ELMOD2 ELMO domain-containing protein 2, Homo sapiens (entries 1 to 204 of 614)

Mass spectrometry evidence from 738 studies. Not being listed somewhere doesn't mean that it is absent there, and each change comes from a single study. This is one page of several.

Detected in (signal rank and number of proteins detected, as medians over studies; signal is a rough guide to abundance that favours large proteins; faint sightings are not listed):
- cytotrophoblast progenitor cells; no. 380 of 2900 (1 study)
- myocardium; no. 620 of 6000 (1 study)
- iPSC-derived dopaminergic neurons; no. 770 of 8800 (1 study)
- NCI-H660 cells; no. 1200 of 9500 (1 study)
- Flp-In T-REx 293 cells; no. 1200 of 8300 (1 study)
- Huh7 cells (Homo sapiens with MERS coronavirus); no. 1300 of 6900 (1 study)
- Huh7 cells (Homo sapiens with Severe acute respiratory syndrome coronavirus 2); no. 1400 of 7600 (1 study)
- epidermis; no. 680 of 1900 (1 study)
- iPSC-derived neurons; no. 1300 of 6900 (5 studies, 880 to 2000)
- prostate tumor orthograft (Homo sapiens with Mus musculus); no. 900 of 3000 (1 study)
- proximal tubular epithelial cells; no. 1400 of 6400 (1 study)
- LGG275 astrocytoma cells; no. 1300 of 5300 (1 study)
- temporal artery; no. 1200 of 4200 (1 study)
- 2-cell embryo; no. 1500 of 6100 (1 study)
- LNCaP cells; no. 1500 of 6100 (6 studies, 1000 to 2200)
- jejunal enterocytes; no. 1500 of 6200 (1 study)
- MDA-MB-415 cells; no. 1200 of 4000 (1 study)
- iPSC-derived cardiomyocytes; no. 1500 of 6000 (7 studies, 1100 to 2600)
- Huh7 cells (Homo sapiens with SARS coronavirus); no. 1600 of 6500 (1 study)
- telencephalic organoids; no. 1500 of 5900 (1 study)
- hESC-derived organoids; no. 1700 of 7200 (1 study)
- N/TERT-1 keratinocytes; no. 1600 of 6900 (1 study)
- germinal vesicle oocytes; no. 1500 of 6000 (1 study)
- RERF-LC-KJ cells; no. 1100 of 3300 (1 study)
- MKN45 cells; no. 990 of 2400 (1 study)
- HCT-15 cells; no. 1500 of 5400 (1 study)
- skin tumor; no. 1600 of 6500 (1 study)
- induced neurons; no. 1700 of 6700 (4 studies, 1400 to 1800)
- fibroblasts (Homo sapiens with Human betaherpesvirus 5); no. 1700 of 6900 (1 study)
- CD4+ T cells; no. 1800 of 7700 (1 study)
- 293T cells (Homo sapiens with Severe acute respiratory syndrome coronavirus 2); no. 1800 of 7600 (1 study)
- prostate cancer cells; no. 1600 of 5500 (2 studies, 890 to 2200)
- A375R cells; no. 1600 of 5600 (1 study)
- differentiated neurons; no. 1200 of 3200 (1 study)
- Ishikawa cells; no. 1600 of 5400 (2 studies, 920 to 2200)
- PNT1A cells; no. 1600 of 5300 (1 study)
- iPSC-derived cardiac cells; no. 1800 of 6800 (1 study)
- occipital artery; no. 1400 of 4200 (1 study)
- SH-SY5Y cells; no. 1900 of 7500 (12 studies, middle half 1500 to 2200)
- liver spheroids; no. 1700 of 5900 (1 study)
- placenta barrier model; no. 1900 of 7000 (1 study)
- pancreatic islets; no. 1700 of 5800 (2 studies, 1600 to 1800)
- iPSC-derived astrocytes; no. 1800 of 6800 (4 studies, 1500 to 3200)
- NBL-S cells; no. 1400 of 3900 (1 study)
- Huh7 cells; no. 1900 of 7300 (10 studies, middle half 1400 to 2300)
- LX-2 cells; no. 2000 of 7300 (2 studies, 1500 to 2400)
- bone marrow mesenchymal stromal cells; no. 1600 of 4800 (2 studies, 1500 to 1800)
- colorectal cancer organoids; no. 1900 of 6300 (2 studies, 1500 to 2300)
- adrenal gland; no. 1900 of 6300 (3 studies, 1100 to 3500)
- head and neck squamous cell carcinoma tumor; no. 2300 of 9200 (1 study)
- iPSC-derived podocytes; no. 1400 of 3400 (1 study)
- iPSC-derived midbrain progenitor cells; no. 2000 of 6700 (1 study)
- iPSC-derived cardioids; no. 1600 of 4600 (1 study)
- intestinal organoid monolayers (Homo sapiens with microbial community); no. 1900 of 6300 (1 study)
- breast tumor; no. 1600 of 4600 (3 studies, 1100 to 3900)
- blood; no. 1400 of 3400 (1 study)
- cholangiocytes; no. 2100 of 7500 (1 study)
- adipocytes; no. 1500 of 3700 (2 studies, 1100 to 1900)
- iPSC-derived midbrain dopaminergic neurons; no. 2000 of 6800 (2 studies, 1700 to 2400)
- iPSC-derived endothelial cells; no. 2000 of 6700 (1 study)
- neuroepithelial stem cells; no. 1400 of 3200 (1 study)
- glioma stem cells; no. 2300 of 8500 (2 studies, 1900 to 2800)
- retinal pigment epithelium; no. 2100 of 7100 (1 study)
- synovial fibroblasts; no. 2000 of 6000 (1 study)
- left ventricle; no. 2000 of 6200 (3 studies, 2000 to 3500)
- limbal epithelial stem cells; no. 1700 of 4100 (1 study)
- SK-N-BE(2) cells; no. 2100 of 6600 (2 studies, 1700 to 2500)
- Burkitt lymphoma tumor; no. 1800 of 4900 (1 study)
- stem cell-derived cerebral organoids; no. 2000 of 5600 (1 study)
- primary hepatocytes; no. 1900 of 5400 (2 studies, 1900 to 2000)
- hepatic stellate cells; no. 2100 of 6400 (1 study)
- lung microvascular endothelial cells; no. 1800 of 4600 (1 study)
- skin fibroblasts; no. 1900 of 5100 (4 studies, 1400 to 4300)
- BE(2)-C cells; no. 1900 of 5400 (2 studies, 1700 to 2200)
- astrocytes; no. 1800 of 4800 (2 studies, 1800 to 1900)
- 293T cells; no. 1900 of 5400 (2 studies, 1800 to 2100)
- T-REx-293 cells; no. 2300 of 7100 (2 studies, 2000 to 2500)
- embryonic stem cells; no. 2400 of 8100 (4 studies, 1600 to 3400)
- HepG2 cells; no. 2300 of 7200 (15 studies, middle half 1800 to 2400)
- Capan-2 cells; no. 1900 of 4900 (1 study)
- fibroblasts; no. 2100 of 5700 (6 studies, 1600 to 4900)
- induced hepatocytes; no. 2100 of 5900 (1 study)
- valve interstitial cells; no. 2400 of 7600 (1 study)
- AML cells; no. 2100 of 6000 (3 studies, 2000 to 4100)
- blood platelets; no. 1800 of 4100 (1 study)
- HSMM-C3 cells; no. 1800 of 4100 (1 study)
- prostate cancer organoids; no. 2400 of 7100 (1 study)
- iPSC-derived astrocytes (Homo sapiens with JC polyomavirus); no. 2400 of 7600 (1 study)
- NUGC-4 cells; no. 1400 of 2300 (1 study)
- heart left ventricle; no. 2300 of 6800 (2 studies, 1200 to 3400)
- AML blasts; no. 2100 of 5800 (2 studies, 1400 to 2800)
- IMR-32 cells; no. 1600 of 3200 (1 study)
- pancreas; no. 2200 of 6200 (3 studies, 2000 to 4000)
- MDA-MB-468 cells; no. 2600 of 8200 (2 studies, 1800 to 3400)
- MV4-11 cells; no. 2400 of 7000 (4 studies, 1900 to 3800)
- hepatocyte spheroids; no. 1700 of 3400 (2 studies, 1500 to 1800)
- BT-474 cells; no. 2500 of 7700 (2 studies, 2400 to 2600)
- NIH:OVCAR-3 cells; no. 2000 of 4900 (1 study)
- astrocytes (Homo sapiens with Human immunodeficiency virus 1 with Severe acute respiratory syndrome coronavirus 2); no. 2100 of 5600 (1 study)
- hepatocytes; no. 1800 of 3800 (6 studies, 1500 to 2100)
- neural stem cells; no. 2600 of 8400 (2 studies, 1200 to 4100)
- THP-1 macrophages (Homo sapiens with Vaccinia virus); no. 2400 of 7200 (1 study)
- placental villi (Homo sapiens with Zika virus); no. 1600 of 3200 (1 study)
- kidney; no. 2100 of 5400 (2 studies, 1500 to 2800)
- RH36 cells; no. 1900 of 4300 (1 study)
- sperm; no. 2100 of 5000 (4 studies, 1800 to 2300)
- oocytes; no. 1300 of 1900 (1 study)
- Huh7 cells (Homo sapiens with Dengue virus); no. 1300 of 1800 (1 study)
- sputum; no. 1500 of 2600 (1 study)
- BT40 cells; no. 2000 of 4600 (1 study)
- Merkel cell carcinoma xenograft tumor (Homo sapiens with Mus musculus); no. 3000 of 11000 (1 study)
- A549-hACE2 cells; no. 2400 of 6700 (1 study)
- placental villi; no. 1700 of 3200 (1 study)
- cardiac microtissue; no. 1700 of 3300 (1 study)
- astrocytes (Homo sapiens with Severe acute respiratory syndrome coronavirus 2); no. 2200 of 5600 (1 study)
- PEO1 cells; no. 2400 of 6300 (1 study)
- pancreatic duct-like organoids; no. 2100 of 5200 (2 studies, 1400 to 2900)
- A549-hACE2 cells (Homo sapiens with Severe acute respiratory syndrome coronavirus 2); no. 2400 of 6700 (1 study)
- A549-ACE2 cells; no. 2400 of 6300 (1 study)
- medulloblastoma tumor; no. 2700 of 8300 (1 study)
- MRC-5 cells; no. 2300 of 5900 (1 study)
- cerebral organoids; no. 2600 of 7200 (4 studies, 1700 to 2900)
- HEK293 cells; no. 2500 of 6900 (35 studies, middle half 1900 to 2800)
- colon; no. 2000 of 4400 (3 studies, 1600 to 4200)
- exocrine pancreas; no. 2300 of 5800 (2 studies, 1500 to 3100)
- brain organoids (Homo sapiens with Oropouche virus); no. 2200 of 5200 (1 study)
- MFM223 and MDA-MB-231 cells; no. 2500 of 6900 (1 study)
- stem cell-derived islets; no. 2100 of 4700 (1 study)
- SaOS-2 cells; no. 2500 of 7000 (1 study)
- Huh-7 Lunet cells; no. 1600 of 2700 (1 study)
- GSC456 glioblastoma stem cells; no. 2600 of 7000 (1 study)
- OVCAR-3 cells; no. 2800 of 8700 (2 studies, 2800 to 2900)
- medulloblastoma; no. 2700 of 7700 (2 studies)
- iPSC-derived neural cells; no. 2800 of 8300 (1 study)
- HFE145 cells; no. 1500 of 2400 (1 study)
- rectal cancer; no. 2000 of 4000 (1 study)
- iPSC-derived neuronal cells; no. 2700 of 7600 (1 study)
- skin organoid epidermis; no. 2600 of 7100 (1 study)
- MRC-5 cells (Homo sapiens with Simian adenovirus Y25 with Severe acute respiratory syndrome coronavirus 2); no. 2400 of 5900 (1 study)
- hepatocyte-like cells; no. 1800 of 3300 (1 study)
- pleura; no. 2300 of 5500 (1 study)
- A549 cells (Homo sapiens with Simian adenovirus Y25 with Severe acute respiratory syndrome coronavirus 2); no. 2500 of 6400 (1 study)
- osteoblasts; no. 2700 of 7100 (1 study)
- HAP1 cells; no. 2700 of 7100 (9 studies, middle half 2500 to 3800)
- glioblastoma stem cells; no. 1800 of 3400 (1 study)
- HEK293T cells (Homo sapiens with Severe acute respiratory syndrome coronavirus 2); no. 2300 of 5200 (1 study)
- heart; no. 2100 of 4200 (3 studies, 1900 to 2800)
- exocrine pancreas parenchyma; no. 2500 of 5900 (1 study)
- cardiac fibroblasts; no. 2000 of 3900 (1 study)
- ileum; no. 1900 of 3500 (1 study)
- Kasumi-1 cells; no. 2100 of 4500 (2 studies, 1200 to 3100)
- monocyte-derived macrophages; no. 2400 of 5800 (5 studies, 1800 to 4000)
- cultured cancer cells; no. 3000 of 8300 (1 study)
- LS180 cells; no. 3400 of 11000 (1 study)
- hepatic progenitor cells; no. 1900 of 3400 (1 study)
- OCI-AML3 cells; no. 2300 of 5100 (2 studies, 790 to 3800)
- iPSC-derived myoblasts; no. 2500 of 5700 (1 study)
- pancreatic β-like cell spheroids; no. 1600 of 2400 (1 study)
- Caco-2 cells; no. 2200 of 4500 (5 studies, 1700 to 4200)
- leukemic stem/progenitor cells; no. 2900 of 7800 (1 study)
- LUHMES cells; no. 2300 of 4700 (2 studies, 2000 to 2500)
- jejunal mucosa; no. 2600 of 6400 (1 study)
- HEK293T cells; no. 2500 of 5800 (33 studies, middle half 2000 to 3200)
- U-87 MG cells; no. 2800 of 7400 (3 studies, 1500 to 3600)
- A549 cells (Homo sapiens with Influenza A virus); no. 3000 of 8600 (3 studies, 2300 to 3700)
- amniotic fluid cells; no. 1700 of 2700 (1 study)
- lentoid bodies; no. 3100 of 8700 (1 study)
- A-498 cells; no. 2800 of 7400 (1 study)
- neurons; no. 2500 of 5800 (1 study)
- induced pluripotent stem cells; no. 2900 of 7800 (12 studies, middle half 2600 to 3900)
- keratinocytes; no. 2000 of 3800 (3 studies, 1600 to 2200)
- mobilized peripheral blood CD34+ cells; no. 3000 of 8300 (1 study)
- liver; no. 2300 of 4800 (16 studies, middle half 2000 to 2600)
- platelets; no. 2100 of 3800 (2 studies, 1900 to 2200)
- NLF cells; no. 2000 of 3600 (1 study)
- mitral valve; no. 1800 of 3000 (1 study)
- double-positive cells; no. 2500 of 5800 (1 study)
- myoblasts (Homo sapiens with Zika virus); no. 1900 of 3300 (1 study)
- HT-29 cells; no. 3100 of 8300 (4 studies, 1500 to 4100)
- bladder cancer cell lines; no. 2400 of 4900 (1 study)
- EBC-1 cells; no. 2800 of 7100 (1 study)
- coronary artery smooth muscle cells; no. 2000 of 3600 (2 studies, 1800 to 2200)
- TT cells; no. 3000 of 8100 (1 study)
- neutrophils; no. 1900 of 3200 (3 studies, 1300 to 2100)
- H4 cells; no. 2400 of 5100 (1 study)
- mammary xenograft tumor (Homo sapiens with Mus musculus); no. 3100 of 8100 (1 study)
- dermal fibroblasts; no. 2600 of 5700 (8 studies, middle half 2000 to 3100)
- kidney organoids; no. 2200 of 4200 (1 study)
- myotubes; no. 2100 of 3700 (2 studies, 1700 to 2400)
- peripheral blood mononuclear cells; no. 2700 of 6100 (4 studies, 1900 to 3400)
- Mast97 cells; no. 3200 of 8700 (1 study)
- 22Rv1 cells; no. 2700 of 6000 (5 studies, 1500 to 3400)
- C3A cells; no. 2000 of 3400 (1 study)
- tumor pericytes; no. 2600 of 5600 (1 study)
- lung; no. 2900 of 7300 (4 studies, 2100 to 4100)
- diffuse intrinsic pontine glioma cells; no. 2100 of 3800 (1 study)
- trophoblast stem cells; no. 2500 of 5200 (2 studies, 2300 to 2700)
- intermediate monocytes; no. 2200 of 4100 (1 study)
- PC-3 cells; no. 2800 of 6600 (8 studies, middle half 2600 to 3500)
- HepAD38 cells; no. 2300 of 4400 (1 study)
- SK-MEL-28 cells; no. 3600 of 11000 (1 study)
- T24 cells; no. 3100 of 7700 (2 studies, 2800 to 3400)
- SNU-C5 cells (Homo sapiens with Escherichia coli); no. 3300 of 9100 (1 study)
- pancreatic cancer cells; no. 2800 of 6300 (3 studies, 2200 to 3500)